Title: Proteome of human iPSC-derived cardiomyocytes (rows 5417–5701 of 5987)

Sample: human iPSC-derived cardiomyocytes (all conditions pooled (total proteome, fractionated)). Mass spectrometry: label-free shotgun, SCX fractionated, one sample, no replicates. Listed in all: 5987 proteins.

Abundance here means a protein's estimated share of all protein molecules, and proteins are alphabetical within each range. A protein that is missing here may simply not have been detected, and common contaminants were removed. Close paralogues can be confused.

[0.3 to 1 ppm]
gene	protein_id	name
ABCA10	Q8WWZ4	ATP-binding cassette sub-family A member 10
ABCA7	Q8IZY2	Phospholipid-transporting ATPase ABCA7
ABCB5	Q2M3G0	ATP-binding cassette sub-family B member 5
ABLIM3	O94929	Actin-binding LIM protein 3
ACE	P12821	Angiotensin-converting enzyme
ADAMTS13	Q76LX8	A disintegrin and metalloproteinase with thrombospondin motifs 13
ADAMTS4	O75173	A disintegrin and metalloproteinase with thrombospondin motifs 4
ADAMTS7	Q9UKP4	A disintegrin and metalloproteinase with thrombospondin motifs 7
ADAMTSL4	Q6UY14	ADAMTS-like protein 4
ADCY9	O60503	Adenylate cyclase type 9
AFG2A	Q8NB90	ATPase family gene 2 protein homolog A
AFG2B	Q9BVQ7	ATPase family gene 2 protein homolog B
AKAP5	P24588	A-kinase anchor protein 5
ALMS1	Q8TCU4	Centrosome-associated protein ALMS1
ANAPC1	Q9H1A4	Anaphase-promoting complex subunit 1
ANKRD11	Q6UB99	Ankyrin repeat domain-containing protein 11
ANKRD20A8P/ANKRD20A3P/ANKRD20A2P/…	Q5CZ79	Ankyrin repeat domain-containing protein 20B
ANLN	Q9NQW6	Anillin
ARFGEF1	Q9Y6D6	Brefeldin A-inhibited guanine nucleotide-exchange protein 1
ARHGAP22	Q7Z5H3	Rho GTPase-activating protein 22
ARHGAP5	Q13017	Rho GTPase-activating protein 5
ARHGEF10L	Q9HCE6	Rho guanine nucleotide exchange factor 10-like protein
ARHGEF5/ARHGEF35	Q12774	Rho guanine nucleotide exchange factor 5
ATP2A3	Q93084	Sarcoplasmic/endoplasmic reticulum calcium ATPase 3
ATR	Q13535	Serine/threonine-protein kinase ATR
AXIN1	O15169	Axin-1
BACH1	O14867	Transcription regulator protein BACH1
BIRC2	Q13490	Baculoviral IAP repeat-containing protein 2
BUD13	Q9BRD0	BUD13 homolog
C2orf74	A8MZ97	Uncharacterized protein C2orf74
CACNA1C	Q13936	Voltage-dependent L-type calcium channel subunit alpha-1C
CACNA1G	O43497	Voltage-dependent T-type calcium channel subunit alpha-1G
CADPS2	Q86UW7	Calcium-dependent secretion activator 2
CASKIN2/CASKIN1	Q8WXE0	Caskin-2
CATSPER2	Q96P56	Cation channel sperm-associated protein 2
CCDC152	Q4G0S7	Coiled-coil domain-containing protein 152
CCDC88A	Q3V6T2	Girdin
CEMIP2	Q9UHN6	Cell surface hyaluronidase CEMIP2
CHAF1A	Q13111	Chromatin assembly factor 1 subunit A
CHD7	Q9P2D1	Chromodomain-helicase-DNA-binding protein 7
CHRND	Q07001	Acetylcholine receptor subunit delta
CILP2	Q8IUL8	Cartilage intermediate layer protein 2
CRB2	Q5IJ48	Protein crumbs homolog 2
CSNK1G1	A0A0U1RQY7	Casein kinase I isoform gamma-3
DDX52	Q9Y2R4	Probable ATP-dependent RNA helicase DDX52
DDX60	Q8IY21	Probable ATP-dependent RNA helicase DDX60
DENND2B	B4DDL8	DENN domain containing 2B
DENND4C	Q5VZ89	DENN domain-containing protein 4C
DHX57	Q6P158	Putative ATP-dependent RNA helicase DHX57
DICER1	Q9UPY3	Endoribonuclease Dicer
DNAH12	Q6ZR08	Dynein axonemal heavy chain 12
DNAJC16	Q9Y2G8	DnaJ homolog subfamily C member 16
DOCK3	Q8IZD9	Dedicator of cytokinesis protein 3
EEFSEC	P57772	Selenocysteine-specific elongation factor
EIF4ENIF1	Q9NRA8	Eukaryotic translation initiation factor 4E transporter
EPHA10	Q5JZY3	Ephrin type-A receptor 10
EPHB2	P29323	Ephrin type-B receptor 2
ESPN	B1AK53	Espin
FADS3	Q9Y5Q0	Fatty acid desaturase 3
FAM193A	P78312	Protein FAM193A
FBXW9	Q5XUX1	F-box/WD repeat-containing protein 9
FLT1	P17948	Vascular endothelial growth factor receptor 1
FOXP4	Q8IVH2	Forkhead box protein P4
FRMPD4	Q14CM0	FERM and PDZ domain-containing protein 4
GEMIN4	P57678	Gem-associated protein 4
GGA3	Q9NZ52	ADP-ribosylation factor-binding protein GGA3
GNPDA2	Q8TDQ7	Glucosamine-6-phosphate deaminase 2
GPR155	Q7Z3F1	Lysosomal cholesterol signaling protein
GRID1	Q9ULK0	Glutamate receptor ionotropic, delta-1
GTF2H1	P32780	General transcription factor IIH subunit 1
GTPBP6	O43824	Putative GTP-binding protein 6
HECTD4	Q9Y4D8	Probable E3 ubiquitin-protein ligase HECTD4
HSPA4L	O95757	Heat shock 70 kDa protein 4L
HYDIN	Q4G0P3	Hydrocephalus-inducing protein homolog
IBTK	Q9P2D0	Inhibitor of Bruton tyrosine kinase
IFIH1	Q9BYX4	Interferon-induced helicase C domain-containing protein 1
IKBKG	Q9Y6K9	NF-kappa-B essential modulator
IQGAP3	Q86VI3	Ras GTPase-activating-like protein IQGAP3
IQSEC2/IQSEC1	Q5JU85	IQ motif and SEC7 domain-containing protein 2
IRAG1	Q9Y6F6	Inositol 1,4,5-triphosphate receptor associated 1
KAT7	O95251	Histone acetyltransferase KAT7
KIAA1143	Q96AT1	Uncharacterized protein KIAA1143
KIAA1549L	Q6ZVL6	UPF0606 protein KIAA1549L
KIF14	Q15058	Kinesin-like protein KIF14
KIF20B	Q96Q89	Kinesin-like protein KIF20B
KIF26B	Q2KJY2	Kinesin-like protein KIF26B
KIFAP3	Q92845	Kinesin-associated protein 3
KLHL3	Q9UH77	Kelch-like protein 3
KLHL36	Q8N4N3	Kelch-like protein 36
LEKR1	J3KP02	Leucine, glutamate and lysine rich 1
LRCH4	O75427	Leucine-rich repeat and calponin homology domain-containing protein 4
LRIF1	Q5T3J3	Ligand-dependent nuclear receptor-interacting factor 1
LRIG2	O94898	Leucine-rich repeats and immunoglobulin-like domains protein 2
LRP2	P98164	Low-density lipoprotein receptor-related protein 2
LRRD1	A4D1F6	Leucine-rich repeat and death domain-containing protein 1
LSR	Q86X29	Lipolysis-stimulated lipoprotein receptor
MALT1	Q9UDY8	Mucosa-associated lymphoid tissue lymphoma translocation protein 1
MAN2A1	Q16706	Alpha-mannosidase 2
MBD5	Q9P267	Methyl-CpG-binding domain protein 5
MCF2	P10911	Proto-oncogene DBL
MED23	Q9ULK4	Mediator of RNA polymerase II transcription subunit 23
METTL16	Q86W50	RNA N(6)-adenosine-methyltransferase METTL16
MIIP	Q5JXC2	Migration and invasion-inhibitory protein
MMP27	Q9H306	Matrix metalloproteinase-27
MORC4	Q8TE76	MORC family CW-type zinc finger protein 4
MOSPD2	Q8NHP6	Motile sperm domain-containing protein 2
MPP2	Q14168	MAGUK p55 subfamily member 2
MROH2A	A6NES4	Maestro heat-like repeat-containing protein family member 2A
MROH9	Q5TGP6	Maestro heat-like repeat-containing protein family member 9
MSL1	Q68DK7	Male-specific lethal 1 homolog
NAA30	Q147X3	N-alpha-acetyltransferase 30
NBN	O60934	Nibrin
NCK2	O43639	Cytoplasmic protein NCK2
NCOR1	O75376	Nuclear receptor corepressor 1
NDC80	O14777	Kinetochore protein NDC80 homolog
NEB	P20929	Nebulin
NF1	P21359	Neurofibromin
NHSL1	Q5SYE7	NHS-like protein 1
NLRP9	Q7RTR0	NACHT, LRR and PYD domains-containing protein 9
NOA1	Q8NC60	Nitric oxide-associated protein 1
NOS2	P35228	Nitric oxide synthase, inducible
NOVA1	P51513	RNA-binding protein Nova-1
NR2C1	P13056	Nuclear receptor subfamily 2 group C member 1
NUMBL	Q9Y6R0	Numb-like protein
NYNRIN	Q9P2P1	Protein NYNRIN
OFD1	O75665	Centriole and centriolar satellite protein OFD1
OSBPL3	Q9H4L5	Oxysterol-binding protein-related protein 3
OXR1	Q8N573	Oxidation resistance protein 1
PAXIP1	Q6ZW49	PAX-interacting protein 1
PBK	Q96KB5	Lymphokine-activated killer T-cell-originated protein kinase
PCLO	Q9Y6V0	Protein piccolo
PCNT	O95613	Pericentrin
PFKFB2/PFKFB1/PFKFB4	O60825	6-phosphofructo-2-kinase/fructose-2,6-bisphosphatase 2
PGM2L1	Q6PCE3	Glucose 1,6-bisphosphate synthase
PIK3C2A	O00443	Phosphatidylinositol 4-phosphate 3-kinase C2 domain-containing subunit alpha
PILRA	Q9UKJ1	Paired immunoglobulin-like type 2 receptor alpha
PLCH1	Q4KWH8	1-phosphatidylinositol 4,5-bisphosphate phosphodiesterase eta-1
PLEKHA1	Q9HB21	Pleckstrin homology domain-containing family A member 1
POLR1A	O95602	DNA-directed RNA polymerase I subunit RPA1
POLR1F	Q3B726	DNA-directed RNA polymerase I subunit RPA43
POLR1G	O15446	DNA-directed RNA polymerase I subunit RPA34
PPIP5K2/PPIP5K1	O43314	Inositol hexakisphosphate and diphosphoinositol-pentakisphosphate kinase 2
PRAMEF4/PRAMEF27/PRAMEF11	O60810	PRAME family member 4
PRG4	Q92954	Proteoglycan 4
PRMT6	Q96LA8	Protein arginine N-methyltransferase 6
PROX1	Q92786	Prospero homeobox protein 1
PSD3	Q9NYI0	PH and SEC7 domain-containing protein 3
PSME4	Q14997	Proteasome activator complex subunit 4
PUS7	Q96PZ0	Pseudouridylate synthase 7 homolog
RBL2	Q08999	Retinoblastoma-like protein 2
RBM44	Q6ZP01	RNA-binding protein 44
RBM45	Q8IUH3	RNA-binding protein 45
RBM6	P78332	RNA-binding protein 6
REV3L	O60673	DNA polymerase zeta catalytic subunit
RGS3	P49796	Regulator of G-protein signaling 3
RIF1	Q5UIP0	Telomere-associated protein RIF1
RIMS2	Q9UQ26	Regulating synaptic membrane exocytosis protein 2
RIN3	Q8TB24	Ras and Rab interactor 3
RNASEH1	O60930	Ribonuclease H1
RPUSD3	Q6P087	Mitochondrial mRNA pseudouridine synthase RPUSD3
RSBN1	Q5VWQ0	Lysine-specific demethylase 9
RYR1	P21817	Ryanodine receptor 1
SEC24A	O95486	Protein transport protein Sec24A
SETD1A	O15047	Histone-lysine N-methyltransferase SETD1A
SETD5	Q9C0A6	Histone-lysine N-methyltransferase SETD5
SHMT1	P34896	Serine hydroxymethyltransferase, cytosolic
SHROOM3	Q8TF72	Protein Shroom3
SIKE1	Q9BRV8	Suppressor of IKBKE 1
SLC25A30	Q5SVS4	Kidney mitochondrial carrier protein 1
SLC29A2	Q14542	Equilibrative nucleoside transporter 2
SLC5A6	Q9Y289	Sodium-dependent multivitamin transporter
SLC9C2	Q5TAH2	Sodium/hydrogen exchanger 11
SMG6	Q86US8	Telomerase-binding protein EST1A
SMTN	P53814	Smoothelin
SNCAIP	Q9Y6H5	Synphilin-1
SNX16	P57768	Sorting nexin-16
SOS2	Q07890	Son of sevenless homolog 2
SRCIN1	Q9C0H9	SRC kinase signaling inhibitor 1
SREBF2	Q12772	Sterol regulatory element-binding protein 2
SRGAP3	O43295	SLIT-ROBO Rho GTPase-activating protein 3
STARD9	Q9P2P6	StAR-related lipid transfer protein 9
STK10	O94804	Serine/threonine-protein kinase 10
STK4	Q13043	Serine/threonine-protein kinase 4
TAF4	O00268	Transcription initiation factor TFIID subunit 4
TANC2	Q9HCD6	Protein TANC2
TBC1D23	Q9NUY8	TBC1 domain family member 23
TDRD3	Q9H7E2	Tudor domain-containing protein 3
TDRD7	Q8NHU6	Tudor domain-containing protein 7
TDRKH	Q9Y2W6	Tudor and KH domain-containing protein
TET3	O43151	Methylcytosine dioxygenase TET3
TLE3	F5H7D6	
TMEM128	Q5BJH2	Transmembrane protein 128
TMEM131	Q92545	Transmembrane protein 131
TNFRSF10B	O14763	Tumor necrosis factor receptor superfamily member 10B
TNRC18	O15417	Trinucleotide repeat-containing gene 18 protein
TOR2A	Q5JU69	Torsin-2A
TRIP10	Q15642	Cdc42-interacting protein 4
TRIP4	Q15650	Activating signal cointegrator 1
TRMT2A	Q8IZ69	tRNA (uracil-5-)-methyltransferase homolog A
TTC27	Q6P3X3	Tetratricopeptide repeat protein 27
TTC38	Q5R3I4	Tetratricopeptide repeat protein 38
TTK	P33981	Dual specificity protein kinase TTK
UBE2V2	Q15819	Ubiquitin-conjugating enzyme E2 variant 2
UGGT2	Q9NYU1	UDP-glucose:glycoprotein glucosyltransferase 2
UNC13B	A0A1B0GUS7	Unc-13 homolog B
UPF2	Q9HAU5	Regulator of nonsense transcripts 2
USP34	Q70CQ2	Ubiquitin carboxyl-terminal hydrolase 34
USP9Y	O00507	Ubiquitin carboxyl-terminal hydrolase 9Y
VANGL2	Q9ULK5	Vang-like protein 2
VIPAS39	Q9H9C1	Spermatogenesis-defective protein 39 homolog
VPS13D	Q5THJ4	Intermembrane lipid transfer protein VPS13D
VPS26C	O14972	Vacuolar protein sorting-associated protein 26C
VPS41	P49754	Vacuolar protein sorting-associated protein 41 homolog
VPS50	Q96JG6	Syndetin
VPS8	Q8N3P4	Vacuolar protein sorting-associated protein 8 homolog
WASF1	Q92558	Actin-binding protein WASF1
WASHC1/WASH3P/WASH2P/…	A8K0Z3	WASH complex subunit 1
WDFY3	Q8IZQ1	WD repeat and FYVE domain-containing protein 3
WDR46	O15213	WD repeat-containing protein 46
WDR87	Q6ZQQ6	WD repeat-containing protein 87
WWC2	Q6AWC2	Protein WWC2
YEATS2	Q9ULM3	YEATS domain-containing protein 2
ZFHX3	Q15911	Zinc finger homeobox protein 3
ZFHX4	Q86UP3	Zinc finger homeobox protein 4
ZGRF1	Q86YA3	5'-3' DNA helicase ZGRF1
ZMYM5	Q9UJ78	Zinc finger MYM-type protein 5
ZNF20	P17024	Zinc finger protein 20
ZNF268	Q14587	Zinc finger protein 268
ZNF366	Q8N895	Zinc finger protein 366
ZNF529	Q6P280	Zinc finger protein 529
ZNF646	O15015	Zinc finger protein 646
ZZEF1	O43149	Zinc finger ZZ-type and EF-hand domain-containing protein 1

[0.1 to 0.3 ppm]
gene	protein_id	description
ANKRD20A12P	Q8NF67	Putative ankyrin repeat domain-containing protein 20A12 pseudogene
ASAP1	Q9ULH1	Arf-GAP with SH3 domain, ANK repeat and PH domain-containing protein 1
BAZ2B	Q9UIF8	Bromodomain adjacent to zinc finger domain protein 2B
CAMTA1	Q9Y6Y1	Calmodulin-binding transcription activator 1
CCP110	O43303	Centriolar coiled-coil protein of 110 kDa
CDK5RAP2	Q96SN8	CDK5 regulatory subunit-associated protein 2
CREBZF	Q9NS37	CREB/ATF bZIP transcription factor
DDHD1	Q8NEL9	Phospholipase DDHD1
DNHD1	Q96M86	Dynein heavy chain domain-containing protein 1
DNMBP	Q6XZF7	Dynamin-binding protein
DPP4	P27487	Dipeptidyl peptidase 4
FAM171A1	Q5VUB5	Protein FAM171A1
FERMT3	Q86UX7	Fermitin family homolog 3
FPGS	Q05932	Folylpolyglutamate synthase, mitochondrial
GALNT5	Q7Z7M9	Polypeptide N-acetylgalactosaminyltransferase 5
GNL1	P36915	Guanine nucleotide-binding protein-like 1
GPC4	O75487	Glypican-4
GTF2H3	Q13889	General transcription factor IIH subunit 3
GUCY1B1	Q02153	Guanylate cyclase soluble subunit beta-1
HEATR5A	Q86XA9	HEAT repeat-containing protein 5A
INTS8	Q75QN2	Integrator complex subunit 8
KDM5B	Q9UGL1	Lysine-specific demethylase 5B
KIAA1217	Q5T5P2	Sickle tail protein homolog
KMT2E	Q8IZD2	Inactive histone-lysine N-methyltransferase 2E
LCP1	P13796	Plastin-2
LIN9	Q5TKA1	Protein lin-9 homolog
MGAM2	Q2M2H8	Probable maltase-glucoamylase 2
MOCS3	O95396	Adenylyltransferase and sulfurtransferase MOCS3
MUC16	Q8WXI7	Mucin-16
N4BP1	O75113	NEDD4-binding protein 1
NEURL4	Q96JN8	Neuralized-like protein 4
NSL1	Q96IY1	Kinetochore-associated protein NSL1 homolog
PAPPA	Q13219	Pappalysin-1
PCSK6	P29122	Proprotein convertase subtilisin/kexin type 6
PHF14	O94880	PHD finger protein 14
PLCB4	Q15147	1-phosphatidylinositol 4,5-bisphosphate phosphodiesterase beta-4
RPAP1	Q9BWH6	RNA polymerase II-associated protein 1
RRM2	P31350	Ribonucleoside-diphosphate reductase subunit M2
SCARF1	Q14162	Scavenger receptor class F member 1
SENP1	Q9P0U3	Sentrin-specific protease 1
SESTD1	Q86VW0	SEC14 domain and spectrin repeat-containing protein 1
SLC25A41	Q8N5S1	Mitochondrial carrier protein SCaMC-3L
SLC39A12	Q504Y0	Zinc transporter ZIP12
TCF20	Q9UGU0	Transcription factor 20
TNIK	Q9UKE5	TRAF2 and NCK-interacting protein kinase
TRERF1	Q96PN7	Transcriptional-regulating factor 1
TRIM66	O15016	Tripartite motif-containing protein 66
TRMT6	Q9UJA5	tRNA (adenine(58)-N(1))-methyltransferase non-catalytic subunit TRM6
USF3	Q68DE3	Basic helix-loop-helix domain-containing protein USF3
USP25	Q9UHP3	Ubiquitin carboxyl-terminal hydrolase 25
USP8	P40818	Ubiquitin carboxyl-terminal hydrolase 8
ZEB1	P37275	Zinc finger E-box-binding homeobox 1
ZNF804B	A4D1E1	Zinc finger protein 804B